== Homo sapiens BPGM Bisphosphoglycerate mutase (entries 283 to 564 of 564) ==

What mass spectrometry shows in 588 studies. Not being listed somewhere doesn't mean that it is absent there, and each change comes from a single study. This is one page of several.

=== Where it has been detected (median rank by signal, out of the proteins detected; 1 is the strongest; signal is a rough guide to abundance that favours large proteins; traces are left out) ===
patient-derived tumoroids [#3600 of 6600 (1 study)]
U251 cells [#3600 of 6600 (2 studies, 3200 to 3900)]
HEK293T cells [#3700 of 7100 (18 studies, middle half 3400 to 4100)]
MOLT-4 cells [#3300 of 5600 (2 studies, 3000 to 3600)]
NB1 cells [#4000 of 8300 (2 studies, 3700 to 4400)]
dermal lymphatic endothelial cells [#3000 of 4600 (1 study)]
CD8+ CAR-T cells [#3500 of 6400 (1 study)]
KCNR cells [#4200 of 8700 (1 study)]
WM239A cells [#3800 of 7200 (1 study)]
QBI-293 cells [#3700 of 7000 (1 study)]
OECM-1 cells [#3700 of 6700 (1 study)]
KM12L4a cells [#3400 of 5600 (1 study)]
mammary epithelial and breast cancer cell lines [#3000 of 4300 (1 study)]
LPS141 cells [#3700 of 6600 (1 study)]
H441 cells [#4000 of 7700 (2 studies, 3500 to 4500)]
MAST109 cells [#4300 of 8700 (1 study)]
HAP1 cells [#3900 of 7400 (6 studies, 3200 to 5200)]
A549 cells [#4100 of 8000 (10 studies, middle half 3900 to 4500)]
MDA-MB-231 cells [#3900 of 7000 (7 studies, 2800 to 5800)]
K562 cells [#4000 of 7700 (9 studies, middle half 3400 to 4500)]
HEK293 Flp-In cells [#4200 of 8400 (1 study)]
SUM159PT cells [#3700 of 6400 (1 study)]
iPSC-derived cardiomyocytes [#4300 of 8800 (2 studies, 2600 to 6100)]
iPSC-derived neural cells [#4200 of 8300 (1 study)]
memory T cells [#3500 of 5500 (1 study)]
EBC-1 cells [#3900 of 7100 (1 study)]
MCF-7 cells [#4000 of 7400 (3 studies, 3600 to 4800)]
lung microvascular endothelial cells [#3200 of 4600 (1 study)]
peripheral blood leukemia cells [#3600 of 5800 (1 study)]
SW620 cells [#3900 of 7000 (2 studies, 3800 to 4100)]
SK-MEL-28 cells [#5000 of 11000 (1 study)]
hTERT RPE-1 cells [#4200 of 7800 (2 studies, 3600 to 4800)]
mesangial cells [#4000 of 6800 (1 study)]
HFFF-TERT fibroblasts (Homo sapiens with human cytomegalovirus) [#4100 of 7300 (1 study)]
SH-SY5Y cells [#4200 of 7500 (11 studies, middle half 3900 to 4700)]
embryonic stem cells [#4600 of 9000 (3 studies, 4400 to 5300)]
HEK293 cells [#4300 of 7700 (15 studies, middle half 3800 to 4800)]
low-grade serous ovarian carcinoma cell lines [#3600 of 5500 (1 study)]
A2780 cells [#4200 of 7300 (1 study)]
induced pluripotent stem cells [#4400 of 8000 (5 studies, 4200 to 4900)]
metastatic pancreatic ductal adenocarcinoma tumor [#4100 of 7000 (1 study)]
1BR3-hTERT cells [#4200 of 7400 (1 study)]
GAMG cells [#4300 of 7400 (1 study)]
IMR-90 cells [#4300 of 7500 (1 study)]
A549 cells (Homo sapiens with Influenza B virus) [#3700 of 5300 (1 study)]
A549 cells (Homo sapiens with Influenza A virus) [#4700 of 8600 (3 studies, 3400 to 5500)]
retinal pigment epithelium [#4300 of 7100 (1 study)]
monocyte-derived macrophages [#3900 of 5800 (1 study)]
A-498 cells [#4400 of 7400 (1 study)]
exocrine pancreas parenchyma [#3900 of 5900 (1 study)]
DU145 cells [#4000 of 6000 (1 study)]
urothelial cells [#4500 of 7500 (1 study)]
NCI-H660 cells [#5000 of 9500 (1 study)]
Flp-In T-REx 293 cells [#4700 of 8300 (1 study)]
NALM-6 cells [#4700 of 8100 (1 study)]
RC-K8 cells [#4600 of 7800 (1 study)]
cholangiocytes [#4500 of 7500 (1 study)]
KM12SM cells [#4300 of 6700 (1 study)]
PC-3 cells [#4600 of 7500 (4 studies, 1700 to 5000)]
urothelial cells (Homo sapiens with BK polyomavirus) [#4600 of 7500 (1 study)]
HFFF2 cells (Homo sapiens with Human betaherpesvirus 5) [#4400 of 6800 (1 study)]
prostate cancer organoids [#4500 of 7100 (1 study)]
MCF10A cells [#4900 of 8400 (2 studies, 4600 to 5200)]
MV4-11 cells [#4900 of 8400 (2 studies, 4100 to 5700)]
HCT116 cells [#4800 of 8000 (4 studies, 3400 to 6400)]
Ramos cells [#4400 of 6700 (2 studies, 4400 to 4500)]
cardiac organoids [#4400 of 6600 (1 study)]
NCI-H1975 cells [#4800 of 7900 (1 study)]
dermal microvascular endothelial cells [#4400 of 6500 (1 study)]
prostate cancer cells [#5400 of 9600 (1 study)]
BT-474 cells [#4900 of 8000 (2 studies, 4200 to 5600)]
SK-MEL-2 cells [#4400 of 6600 (1 study)]
HMy2.C1R cells [#4800 of 7700 (1 study)]
hepatic stellate cells [#4400 of 6400 (1 study)]
iPSC-derived midbrain progenitor cells [#4500 of 6700 (1 study)]
renal proximal tubular epithelial cells [#4800 of 7500 (1 study)]
MM.1S cells [#4600 of 7000 (3 studies, 3000 to 5200)]
1321N1 cells [#5800 of 11000 (1 study)]
BE(2)-C cells [#4800 of 7400 (1 study)]
renal proximal tubular epithelial cells (Homo sapiens with BK polyomavirus) [#4800 of 7500 (1 study)]
MEG-01 cells [#4800 of 7300 (2 studies, 4500 to 5100)]
exocrine pancreas [#4600 of 6700 (1 study)]
HepG2 cells [#5200 of 8500 (3 studies, 5100 to 5700)]
pancreatic neuroendocrine neoplasm [#4700 of 7000 (1 study)]
MIA PaCa-2 cells [#4800 of 7000 (1 study)]
TEX cells [#4700 of 6800 (1 study)]
CD34+ hematopoietic stem/progenitor cells [#4800 of 7000 (1 study)]
MEL202 R625G-DEG cells [#5200 of 7900 (1 study)]
Jurkat cells [#5100 of 7500 (5 studies, 3500 to 5500)]
hESC-derived organoids [#5000 of 7200 (1 study)]
HaCaT cells [#5600 of 9000 (2 studies)]
LM2 cells [#5200 of 7400 (1 study)]
Mast97 cells [#5600 of 8700 (1 study)]
COR-L24 cells [#5600 of 8500 (1 study)]
TT cells [#5500 of 8100 (1 study)]
PSN1 cells [#6000 of 8900 (1 study)]
NCI-H929 cells [#5900 of 8500 (1 study)]
T-REx-293 cells [#6100 of 8900 (1 study)]
LS180 cells [#6900 of 11000 (1 study)]

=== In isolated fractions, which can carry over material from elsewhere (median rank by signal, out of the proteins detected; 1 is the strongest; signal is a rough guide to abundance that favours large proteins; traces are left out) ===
blood, depleted of abundant proteins [#63 of 710 (1 study)]
hemodialysis filter membrane eluate, eluate [#120 of 1000 (1 study)]
red blood cells, membranes [#150 of 770 (2 studies, 120 to 180)]
placenta, culture medium [#130 of 490 (1 study)]
lung, soluble fraction [#430 of 2300 (1 study)]
blood plasma, depleted of abundant proteins [#420 of 2000 (2 studies, 260 to 580)]
HUVEC, culture medium [#740 of 3100 (1 study)]
nasal epithelial cells, mucus [#850 of 4000 (1 study)]
fibroblasts, cytosol (Homo sapiens with Murine respirovirus) [#1100 of 5900 (1 study)]
fibroblasts, cytosol [#1300 of 6100 (1 study)]
hippocampus, lysis buffer extract [#1100 of 4300 (1 study)]
bronchial epithelial cells, mucus [#1100 of 4000 (1 study)]
iPSC-derived astrocytes, extracellular vesicles [#1100 of 3600 (1 study)]
neuroblastoma xenograft, plasma membrane [#1200 of 4400 (1 study)]

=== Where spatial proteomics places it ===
cytosol [HEK293 cells, SGBS adipocytes, iNeurons]

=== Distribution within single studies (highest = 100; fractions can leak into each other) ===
HCC1187 cells 100, BT-549 cells 77, HCC70 cells 61, HCC1954 cells 42, down to SK-BR-3 cells 31
BT-20 cells 100, HCC1143 cells 34, MDA-MB-157 cells 29, SUM149PT cells 24, down to MCF7 cells 12
MDA-MB-468 cells 100, BT-549 cells 92, SUM185PE cells 75, HCC1599 cells 54, down to MDA-MB-453 cells 40
foreskin fibroblasts 100, embryoid bodies 71, induced pluripotent stem cells 52
foreskin fibroblasts 100, embryoid bodies 78, embryonic stem cells 51
foreskin fibroblasts 100, embryoid bodies 91, embryonic stem cells 44
G-361 cells 100, RPMI-7951 cells 64, SK-MEL-1 cells 46, A375 cells 40, down to SH-4 cells 34
Kasumi-2 cells 100, COG-LL-402h cells 81, HPB-ALL cells 77, RCH-ACV cells 68, down to MOLT-16 cells 31
iPSC-derived endothelial cells 100, HUVEC 94, induced pluripotent stem cells 13
HEK293T cells 100, SK-N-AS cells 66, CAL-33 cells 49, Jurkat cells 44
white adipose tissue 100, stromal vascular fraction 62, adipocytes 6
SNU-387 cells 100, SNU-182 cells 72, HuH-1 cells 69, Huh7 cells 44, down to HepG2 cells 18
SNU-387 cells 100, SNU-182 cells 73, HuH-1 cells 70, Huh7 cells 45, down to HepG2 cells 18
pancreatic stellate cells 100, PANC-1 and stellate cell co-culture 32, PANC-1 cells 27
red blood cells 100, reticulocytes 40, bone marrow reticulocytes 18
fractions of neural stem cells: cytosol 100, whole 90, nucleus 21
K562 cells 100, MOLM-16 cells 38, NOMO-1 cells 8
fractions of MDA-MB-231 cells: small extracellular vesicles 100, motile vesicles 28, large extracellular vesicles 20, blebbisomes 11

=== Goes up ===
human A431 epidermoid carcinoma cells; gefitinib (48 h) vs untreated, both with control siRNA: 1.5× (n=3)
human A431 epidermoid carcinoma cells; gefitinib (48 h) vs untreated, both with BCL6 siRNA: 1.5× (n=3)
human A549 cells; PR8 virus with NS1 F103/M106 infection vs mock: 1.7× (n=6)
human A549 cells; NS1 G184R vs NS1 G184 virus (S103/I106 background): 1.8× (n=6)
human A549 cells; NS1 G184R vs NS1 G184 virus (dsRNA-binding mutant, F103/M106 background): 2.4× (n=6)
human A549 lung carcinoma cells; cisplatin vs dimethylformamide vehicle: 1.8× (n=5)
human ASC/TERT1 adipose-derived mesenchymal stem cells carrying an empty vector; osteogenic induction for 14 days vs growth medium (day 0), mock control cells: 1.9× (n=3)
human ASC/TERT1 adipose-derived mesenchymal stem cells carrying a control shRNA vector; osteogenic induction for 14 days vs growth medium (day 0), control shRNA cells: 1.9× (n=3)
serum of patients undergoing elective major surgery; end of surgery vs before surgery: 2.9× (n=20)
serum of patients undergoing elective major surgery; first postoperative day vs before surgery: 1.5× (n=20)
human BT-549 breast cancer cells vs human MCF-10A breast epithelial cells; BT-549 triple-negative breast cancer cells vs non-tumorigenic MCF-10A cells: 10× (n=9)
human Calu-3 cells; SARS-CoV-2 infection (24 h) vs mock: 1.4× (n=3)
human carotid artery tissue; complicated lesion vs healthy artery: quantified only in Complicated lesion (n=5)
human carotid artery tissue; complicated lesion vs atheromatous plaque: quantified only in Complicated lesion (n=5)
human cerebral organoids derived from stem cells; day 43 vs day 0 of differentiation: 1.4× (n=4)
human cerebral organoids derived from stem cells; day 70 vs day 0 of differentiation: 1.6× (n=4)
human cerebral organoids derived from stem cells; day 120 vs day 0 of differentiation: 1.9× (n=4)
cerebrospinal fluid from human donors; 0.1% blood spike-in vs no blood: 17× (n=4)
cerebrospinal fluid from human donors; 1% blood spike-in vs no blood: 120× (n=4)
cerebrospinal fluid from human patients; subarachnoid hemorrhage vs control: 1.8× (n=4)
10-week cortical organoids differentiated from human induced pluripotent stem cells vs human induced pluripotent stem cells (UCLiOO017-A-1 line); cortical organoids (IDMA medium) vs undifferentiated iPSCs: 2.2× (n=3)
10-week cortical organoids differentiated from human induced pluripotent stem cells vs human induced pluripotent stem cells (UCLiOO017-A-1 line); cortical organoids (BrainPhys medium) vs undifferentiated iPSCs: 1.8× (n=3)
cultured human cells; covalent PIN1 inhibitor CL41 vs DMSO: 1.7× (n=2)
cultured human cells; covalent PIN1 inhibitor CL71 vs DMSO: 1.7× (n=2)
cultured human cells; covalent PIN1 inhibitor CL74 vs DMSO: 1.4× (n=2)
human neural stem cells differentiated in culture for 14 days vs human neural stem cells in culture; 14 days of differentiation (PBS) vs undifferentiated: 1.7× (n=3)
embryoid bodies differentiated from human hi12 iPSCs vs human hi12 induced pluripotent stem cells; embryoid bodies vs iPSCs: 1.3× (n=3)
embryoid bodies differentiated from human H9 embryonic stem cells vs human H9 embryonic stem cells; embryoid body differentiation vs undifferentiated stem cells: 1.5× (n=3)
embryoid bodies differentiated from human HS980 embryonic stem cells vs human HS980 embryonic stem cells; embryoid body differentiation vs undifferentiated stem cells: 2× (n=3)
FACS-sorted erythroid cells from in vitro differentiation of human CD34+ hematopoietic stem and progenitor cells; late basophilic stage vs proerythroblast/early basophilic stage: 2× (n=4)
FACS-sorted erythroid cells from in vitro differentiation of human CD34+ hematopoietic stem and progenitor cells; polychromatophilic stage vs late basophilic stage: 2.9× (n=4)
FACS-sorted erythroid cells from in vitro differentiation of human CD34+ hematopoietic stem and progenitor cells; orthochromatic stage vs polychromatophilic stage: 4.5× (n=4)
human EW-3 Ewing sarcoma cells with doxycycline-inducible EWSR1-ERG shRNA; doxycycline-induced EWSR1-ERG knockdown vs untreated: 1.7× (n=3)
patient-derived GNS166 glioma stem cells cultured as adherent neural stem cell cultures; 5 µM FRB44 vs untreated: 2× (n=4)
patient-derived GNS166 glioma stem cells cultured as adherent neural stem cell cultures; 5 µM FRB56 vs untreated: 1.7× (n=4)
human GSC456 glioblastoma stem cells; YRDC knockdown vs control knockdown, both in high threonine medium: 1.5× (n=4)
human HCC827 lung adenocarcinoma cells; gefitinib-resistant HCC827/GR vs parental HCC827: 9.2× (n=3)
human HEK293 cells; COX6B1 knockout vs wild type: 1.6× (n=3)
human HEK293T cells; chronic heat stress 39 °C for 4 days vs 37 °C, Hsp90α knockout: 1.7× (n=3)
human HepG2 hepatoma cells; acetaminophen plus interleukin-6 vs interleukin-6 alone: 1.7× (n=3)
human HepG2 hepatoma cells; acetaminophen vs DMSO vehicle: 1.6× (n=3)
human HT-1080 fibrosarcoma cells; elesclomol with CuCl2 vs vehicle (DMSO): 1.4× (n=3)
human HT-1080 cells; PSTK knockout vs wild type: 1.7× (n=5)
human imBMEP-A immortalized bone marrow erythroid progenitor cells; day 7 vs day 0 of differentiation: 9× (n=8)
NP-40-soluble fraction of human IMR90 lung fibroblasts; replicative senescent vs proliferative, both ATP-supplemented: 1.8× (n=4)
total lysate of human IMR90 lung fibroblasts; replicative senescent vs proliferative: 1.6× (n=4)
proliferative early-passage human IMR90 lung fibroblasts; Inflachromene (5 days) vs untreated: 2.3× (n=3)
proliferative early-passage human IMR90 lung fibroblasts; serum starvation (0.01% FBS, 1 day) vs complete medium: 1.7× (n=3)
proliferative early-passage human IMR90 lung fibroblasts; hydrogen peroxide (2 h, lysed 24 h later) vs untreated: 2.1× (n=3)
human hiPSC-derived Ngn2-induced neurons vs human hiPSCs; Ngn2-induced neurons (18 days) vs hiPSCs: 6× (n=2)
human iPSC-derived cells carrying doxycycline-inducible NGN2, cultured feeder-free; day 7 of neuronal induction vs undifferentiated iPSCs: 5.1× (n=3)
human iPSC-derived cells carrying doxycycline-inducible NGN2, cultured feeder-free; day 14 of neuronal induction vs undifferentiated iPSCs: 4.5× (n=3)
infrarenal abdominal aorta tissue from human adults; aneurysm tissue without thrombus vs control aorta: 10× (n=5)
human iPSC-derived endothelial cells vs human induced pluripotent stem cells; iPSC-derived endothelial cells (day 21) vs undifferentiated iPSCs: 5.7× (n=3)
human induced pluripotent stem cells differentiated into keratinocytes in culture; day 17 of differentiation vs day 0: 2.6× (n=5)
human KOLF2.1J iPSCs differentiated into neurons in culture; day 3 of neuronal differentiation vs undifferentiated iPSCs: 1.8× (n=5)
human KOLF2.1J iPSCs differentiated into neurons in culture; day 7 of neuronal differentiation vs undifferentiated iPSCs: 4× (n=5)
human KOLF2.1J iPSCs differentiated into neurons in culture; day 10 of neuronal differentiation vs undifferentiated iPSCs: 6.7× (n=5)
human KOLF2.1J iPSCs differentiated into neurons in culture; day 14 of neuronal differentiation vs undifferentiated iPSCs: 8.7× (n=5); this study has 2 more such comparisons
human K562 chronic myeloid leukemia cells and their imatinib-resistant derivative ImR; imatinib-resistant ImR vs parental K562, both drug-free: 1.4× (n=4)
adjacent non-tumour kidney tissue from patients with chromophobe renal cell carcinoma; chromophobe renal cell carcinoma tumour vs adjacent healthy kidney tissue: 4.5× (n=10)
human LX-2 hepatic stellate cell line lysates; TGF-β1 vs untreated: 2.3× (n=6)
human MCF10A cells; TGF-β1 (10 days) vs untreated: 2.2× (n=2)
human NCI-H1944 lung adenocarcinoma cells; IFN-γ (48 h) vs no IFN-γ, both with negative control siRNA: 1.3× (n=3)
human PC3 cells; compound T (48 h) vs DMSO: 1.7× (n=3)
bioprinted 3D vascularized placenta barrier tissue models made from primary human trophoblasts and stroma cells; late-stage vs early-stage model: 2.1× (n=3)
human RD-ES Ewing sarcoma cells with doxycycline-inducible EWSR1-FLI1 shRNA; doxycycline-induced EWSR1-FLI1 knockdown vs untreated: 1.9× (n=3)
human ReNcell neural stem cells differentiated into neurons; day 8 vs day 0 of neuronal induction, 2D culture: 1.8× (n=2)
human ReNcell neural stem cells differentiated into neurons; day 18 vs day 0 of neuronal induction, 2D culture: 2× (n=2)
human RPE1 cells arrested in G1 with palbociclib; palbociclib 6 days vs 2 days: 1.4× (n=3)
human RPE1 cells arrested in G1 with palbociclib; palbociclib alone (enlarged) vs palbociclib plus Torin1 for 6 days: 1.4× (n=3)
human SEM B-cell acute lymphoblastic leukemia cells carrying an auxin-inducible degron on CTCF; CTCF degradation by IAA (48 h) vs untreated: 1.5× (n=3)
in vitro differentiated human SGBS adipocytes; 10 µM TBBPA vs DMSO (8 days): 1.8× (n=4)
human SH-SY5Y neuroblastoma cells; retinoic acid then retinoic acid plus TPA in 10% FBS for 6 days vs undifferentiated: 1.8× (n=3)
human SH-SY5Y neuroblastoma cells; retinoic acid in 3% FBS for 6 days vs undifferentiated: 1.7× (n=3)
human SH-SY5Y neuroblastoma cells; retinoic acid then retinoic acid plus TPA in 3% FBS for 6 days vs undifferentiated: 2.1× (n=3)
full-thickness skin biopsies from leg wounds of healthy older adults; 2 days after wounding vs 1 day after wounding: 3.7× (n=14)
full-thickness skin biopsies from leg wounds of healthy older adults; 7 days after wounding vs 1 day after wounding: 2.3× (n=14)
sonicate fluid from arthroplasty components removed at revision surgery from people; periprosthetic joint infection vs non-infectious arthroplasty failure: 2.6× (n=24)
postoperative abdominal drain fluid from patients after pancreatic surgery; postoperative leakage vs no leakage, day 1 after surgery: 1.7× (n=14)
postoperative abdominal drain fluid from patients after pancreatic surgery; postoperative leakage vs no leakage, day 3 after surgery: 2.4× (n=14)
in vitro stimulated primary human T cells; chronic vs acute stimulation at day 8: 7.3× (n=3)
human naive pluripotent stem cells differentiated in 2D culture toward trophectoderm; 2% DMSO vs N2B27 medium without DMSO: 1.8×
human umbilical vein endothelial cells (HUVEC) cultured under flow or static conditions; oscillatory shear stress vs static: 1.8× (n=4)
human UM-Chor1 chordoma cells expressing Cas9; TBXT-inhibiting DARPin D4 vs control DARPin E3_5, both with non-targeting sgRNA: 2.6× (n=3)
human UM-Chor1 chordoma cells expressing Cas9; TBXT-inhibiting DARPin D4 vs control DARPin E3_5, both with IGFBP3 knockout: 2.1× (n=3)
urine of adult people; CKD stage 5 vs healthy controls: 4.1× (n=6)
tissue-engineered human veins; reconditioning with whole blood vs decellularized: 4.3× (n=15)

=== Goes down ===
adrenal gland tissue from children; adrenocortical tumour vs normal adrenal tissue: 2.6× (n=32)
extracellular vesicles isolated from human amniotic fluid; term vs second trimester gestation: 3.2× (n=6)
primary human brain astrocytes cultured from healthy cortical tissue; HIV-1 and SARS-CoV-2 co-infection vs mock: 1.5× (n=3)
primary B cells isolated from human peripheral blood and cultured; EBV infection (2 days) vs uninfected: 1.6× (n=3)
primary B cells isolated from human peripheral blood and cultured; EBV infection (4 days) vs uninfected: 2.2× (n=3)
primary B cells isolated from human peripheral blood and cultured; EBV infection (7 days) vs uninfected: 1.9× (n=3)
primary B cells isolated from human peripheral blood and cultured; EBV infection (14 days) vs uninfected: 1.5× (n=3)
human bone marrow reticulocytes vs human circulating reticulocytes isolated from peripheral blood; bone marrow (immature) reticulocytes vs circulating reticulocytes: 2.3× (n=4)
surgically resected breast tissue from patients with triple-negative breast cancer; triple-negative breast tumor vs matched adjacent non-tumor tissue: 3.6× (n=9)
colorectal adenocarcinoma tissue of colorectal cancer patients vs colonic mucosa of colorectal cancer patients; colorectal adenocarcinoma vs matched benign colonic mucosa: 2× (n=15)
human neocortex-derived neuroepithelial stem cell cultures; 30 days of differentiation vs undifferentiated stem cells: 2.1× (n=3)
human neocortex-derived neuroepithelial stem cell cultures; 60 days of differentiation vs undifferentiated stem cells: 2.6× (n=3)
human neocortex-derived neuroepithelial stem cell cultures; 90 days of differentiation vs undifferentiated stem cells: 1.7× (n=3)
human neocortex-derived neuroepithelial stem cell cultures; 120 days of differentiation vs undifferentiated stem cells: 1.5× (n=2)
adipocytes differentiated in culture from stromal vascular fraction cells of human subcutaneous adipose tissue; rosiglitazone vs solvent control: 1.8× (n=7)
human HEK293 cells; MFN2-FLAG re-expression vs MFN2 knockout: 1.7× (n=5)
human HFFF-TERT fibroblasts; MG132 (from 2 h after infection) vs no MG132, in vaccinia virus infection at 12 h: 1.3× (n=3)
human induced pluripotent stem cells 201B7 vs human dermal fibroblasts HDF1388 in culture; iPSC 201B7 vs parental dermal fibroblasts: 2.8× (n=3)
human iPSC-derived cardiomyocytes; day 60 vs day 5 of maturation, cTnC D65A mutant: 3.5× (n=3)
human Ff-I01 iPSCs differentiated into hepatocyte-like cells in 2D culture; day 7 of differentiation vs day 0 iPSCs: 1.9× (n=3)
human Ff-I01 iPSCs differentiated into hepatocyte-like cells in 2D culture; day 9 of differentiation vs day 0 iPSCs: 2× (n=3)
human Ff-I01 iPSCs differentiated into hepatocyte-like cells in 2D culture; day 11 of differentiation vs day 0 iPSCs: 2.1× (n=3)
human Ff-I01 iPSCs differentiated into hepatocyte-like cells in 2D culture; day 13 of differentiation vs day 0 iPSCs: 1.9× (n=3); this study has 2 more such comparisons
human K029A melanoma cells; chronic BRAF-inhibitor resistant vs parental, both DMSO-treated: 2.7× (n=3)
liver tissue from patients with hepatocellular carcinoma; hepatocellular carcinoma tumor vs adjacent non-tumor tissue: 2.2× (n=124)
lung tissue of non-small cell lung cancer patients; lung tumor vs normal tumor-adjacent tissue: 3.6× (n=25)
primary human myotubes differentiated in culture from skeletal muscle myoblasts in serum-free medium; IGF1 supplementation vs none, day 5 of differentiation: 1.8× (n=4)
primary human myotubes differentiated in culture from skeletal muscle myoblasts in serum-free medium; IGF1 supplementation vs none, day 7 of differentiation: 1.6× (n=4)
primary human myotubes differentiated in culture from skeletal muscle myoblasts in serum-free medium; IGF1 supplementation vs none, day 9 of differentiation: 1.6× (n=4)
primary human myotubes differentiated in culture from skeletal muscle myoblasts in serum-free medium; IGF1 supplementation vs none, day 10 of differentiation: 1.6× (n=4)
hemoglobin-depleted erythrocyte ghosts from human donor blood; blood frozen at -80 °C for 21 days vs fresh, ghosts: 24× (n=3)
erythrocyte membrane vesicles extruded from ghosts of human donor erythrocytes; blood frozen at -80 °C for 21 days vs fresh, extruded vesicles: 44× (n=3)
erythrocyte membrane vesicles from human donor erythrocytes, purified by ultracentrifugation on a citrate cushion; blood frozen at -80 °C for 21 days vs fresh, ultracentrifuged vesicles: 29× (n=3)
human RPE1 cells arrested in G1 with palbociclib; enlarged cells vs contact-inhibited cells, both in palbociclib for 6 days: 1.6× (n=3)
human umbilical vein endothelial cells (HUVEC) cultured under flow or static conditions; laminar vs oscillatory shear stress: 1.7× (n=4)

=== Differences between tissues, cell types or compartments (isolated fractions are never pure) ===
Homo sapiens; primary adipocytes vs stromal vascular fraction: 9.8× lower (n=7)
extracellular vesicles isolated by density gradient from postmortem brain tissue of individuals with Alzheimer's disease; density fraction 8 vs fraction 1: 2.2× lower (n=5)
archival FFPE triple-negative breast cancer tissue, laser-microdissected cellular neighborhoods; immune-enriched vs tumor-enriched cellular neighborhood: 6.3× higher (n=4)
Homo sapiens CD4+ T cells; nucleus vs cytosol, resting cells: 3.8× lower (n=3)
Homo sapiens CD4+ T cells; membrane/organelle fraction vs cytosol, resting cells: 3.3× lower (n=3)
Homo sapiens; artery vs adjacent parenchyma, non-demented control: quantified only in Control artery (n=4)
cortical brain tissue of healthy adult humans; isolated cerebral vessels vs bulk cortical tissue: 6.9× lower (n=4)
laser-capture microdissected formalin-fixed lung tissue from humans; fibroblastic foci vs IPF alveoli: 16× lower (n=12)
Homo sapiens; fibroblasts vs iPSCs: 1.9× higher (n=3)
Homo sapiens; foreskin fibroblasts vs H9 embryonic stem cells: 1.9× higher (n=3)
Homo sapiens; foreskin fibroblasts vs HS980 embryonic stem cells: 2.2× higher (n=3)
Homo sapiens HEK293F cells; nuclear fraction vs cytoplasmic fraction: quantified only in cytoplasm input (n=4)
Homo sapiens; HepG2 cells vs PH5CH hepatocytes: 2.2× lower (n=3)
Homo sapiens; HLE cells vs PH5CH hepatocytes: 1.7× lower (n=3)
Homo sapiens; HUVECs vs iPSCs: 6.7× higher (n=3)
sorted cells of the IDH1-mutant astrocytoma-derived line LGG275 after growth factor withdrawal; CD44-negative GLAST-negative oligodendrocyte-like cells vs CD44-positive GLAST-positive astrocyte-like cells: 2.3× lower (n=3)
extracellular vesicles from human MDA-MB-231 breast cancer cells; MoVes vs small EVs: 3.4× lower (n=3)
human neural stem cells; nucleus vs whole cell input: 3.6× lower (n=4)
human neural stem cells; nucleus vs cytosol: 4.4× lower (n=4)
Homo sapiens; islets vs exocrine tissue, non-pregnant: 1.6× higher (n=6)
Homo sapiens; red blood cells vs dermal interstitial fluid: 69× higher (n=5)
Homo sapiens skeletal muscle; type II vs type I fibers, before training: 1.8× higher (n=12)
Homo sapiens skeletal muscle; type II vs type I fibers, before training: 2× higher (n=12)
Homo sapiens; skull vs vertebra: 1.9× higher (n=15)
Homo sapiens; type 2 vs type 1 fibres, before training: 1.8× higher (n=5)
Homo sapiens; visceral vs subcutaneous adipose tissue: 2.2× lower (n=32)
laser-microdissected formalin-fixed post-mortem human brain tissue; white matter vs cortex in control brain: 1.9× higher (n=3)